Homo sapiens Cytochrome P450 1A1 (CYP1A1)

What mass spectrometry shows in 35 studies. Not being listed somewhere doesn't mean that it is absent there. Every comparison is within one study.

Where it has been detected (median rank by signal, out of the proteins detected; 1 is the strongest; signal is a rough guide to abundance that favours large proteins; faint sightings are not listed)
  induced hepatocytes: #1300 of 5900 (1 study)
  colon organoids: #1600 of 3300 (1 study)
  primary hepatocytes: #2200 of 5400 (2 studies, 2200 to 2300)
  Caco-2 cells: #2400 of 5200 (1 study)
  hepatocyte spheroids: #2200 of 3700 (1 study)
  urothelial tumoroids: #2300 of 3800 (1 study)
  Huh7 cells: #3900 of 9100 (2 studies, 1800 to 5900)
  hepatocytes: #2800 of 4700 (2 studies, 2700 to 2800)
  HepG2 cells: #4000 of 8900 (2 studies, 2700 to 5300)
  MDA-MB-468 cells: #3300 of 6200 (2 studies, 2800 to 3900)
  brain microvascular endothelial cells: #3100 of 5300 (1 study)
  jejunal enterocytes: #3400 of 6200 (1 study)
  liver: #3400 of 5300 (3 studies, 960 to 3500)
  intestinal organoid monolayers (Homo sapiens with microbial community): #3700 of 6300 (1 study)
  CD4+ T cells: #4100 of 7700 (1 study)
  intestinal organoid monolayers: #3800 of 6300 (1 study)
  MCF7 cells: #4700 of 8600 (1 study)

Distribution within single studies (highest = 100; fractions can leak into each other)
  HCC1954 cells 100, HCC70 cells 39, HCC1187 cells 31, HCC1937 cells 29, down to MCF7 cells 22
  HCC38 cells 100, HCC1143 cells 74, CAL-51 cells 68, SUM149PT cells 64, down to HCC1419 cells 34

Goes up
  induced hepatocytes differentiated from human iPSCs in culture vs human induced pluripotent stem cells | induced hepatocytes vs iPSCs, both control | quantified only in iHep control (n=5)
  preterm infant-derived intestinal epithelial organoid monolayers | heat-killed pathobiont cocktail (24 h) vs no treatment | 9.7x (n=3)
  human jejunal enteroids derived from adult stem cells | basal-out suspension culture vs Matrigel culture, both in differentiation medium for 6 days | 12x (n=4)
  human jejunal enteroids derived from adult stem cells | apical-out suspension culture vs Matrigel culture, both in differentiation medium for 6 days | 47x (n=4)
  human K029A melanoma cells | chronic BRAF-inhibitor resistant vs parental, both DMSO-treated | 1.3x (n=3)
  human MCF7 breast cancer cells | co-culture with MDA-MB-231 cells (24 h, Transwell) vs culture alone | 3.8x (n=3)
  human MCF7 breast cancer cells | long-term estrogen-deprived (LTED) vs parental, both serum-starved and unstimulated | quantified only in LTED 0 min (n=3)
  human MCF7 breast cancer cells | long-term estrogen deprivation vs parental regular medium | 8.3x (n=3)
  human MDA-MB-468 breast cancer cells | CD44 siRNA knockdown vs control | 1.8x (n=3)
  bioprinted 3D vascularized placenta barrier tissue models made from primary human trophoblasts and stroma cells | late-stage vs early-stage model | 4x (n=3)
  human PSN1 pancreatic cancer cells | JNJ-64619178 plus indisulam (96 h) vs DMSO | 2.2x (n=8)
  human SUM159 breast cancer cells | MZ1-resistant vs parental | 2.9x (n=4)
  human umbilical vein endothelial cells (HUVEC) cultured under flow or static conditions | laminar shear stress vs static | 2.4x (n=4)

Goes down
  human A375 melanoma cells | CR-1-31-B (10 nM, 36 h) vs DMSO | 2.6x (n=4)
  human stem cell-derived lung alveolar type II epithelial cells | nsp15 H235A EndoU mutant vs wild-type SARS-CoV-2 (72 h) | 1.5x (n=3)
  human Caco-2 cells | TNFa-mix vs untreated | 4.9x (n=6)
  human HCC827 lung adenocarcinoma cells | gefitinib-resistant HCC827/GR vs parental HCC827 | quantified only in HCC827 parental (n=3)
  formalin-fixed paraffin-embedded liver tissue from patients with hepatocellular carcinoma | lymphocyte-rich hepatocellular carcinoma vs adjacent normal tissue | 1.8x (n=13)
  primary human hepatocytes in culture | diclofenac (6 h) vs untreated | 6.8x (n=3)

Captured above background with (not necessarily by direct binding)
  XO44 probe pull-downs from human MV4-11 cells | 1 µM XO44 probe vs no probe (DMSO only) | quantified only in Probe only (n=2)

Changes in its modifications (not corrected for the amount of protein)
  S144 phosphorylation (P04798): human HepG2 cells | 10% serum (10 min) vs untreated | 53x lower (n=4)